**XPOT, Exportin-T, Bos taurus**

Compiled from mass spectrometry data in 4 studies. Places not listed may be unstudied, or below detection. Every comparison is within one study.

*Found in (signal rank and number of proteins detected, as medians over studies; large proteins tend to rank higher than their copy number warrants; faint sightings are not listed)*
submandibular gland  no. 1000 of 3100 (1 study)
granulosa cells  no. 2100 of 4100 (1 study)
kidney  no. 2700 of 5200 (1 study)
arcuate nucleus  no. 2600 of 4300 (1 study)